## IntS10, Integrator complex subunit 10, Drosophila melanogaster [Q9VZM7]

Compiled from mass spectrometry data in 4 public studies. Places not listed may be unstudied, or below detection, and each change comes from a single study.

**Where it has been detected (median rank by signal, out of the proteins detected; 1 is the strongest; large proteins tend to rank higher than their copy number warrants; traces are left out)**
- preblastoderm embryo extract: no. 1600 of 2500 (1 study)

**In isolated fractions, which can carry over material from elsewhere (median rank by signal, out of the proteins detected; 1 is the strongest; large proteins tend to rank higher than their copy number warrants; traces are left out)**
- embryo, nucleus: no. 930 of 3600 (1 study)
- Kc167 cells, nucleus: no. 990 of 3600 (1 study)

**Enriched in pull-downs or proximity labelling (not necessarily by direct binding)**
- anti-FLAG pull-downs from nuclear extracts of Drosophila S2 cells | FLAG-dIntS13 wild-type pull-down vs naive cells pull-down | 73x (n=3)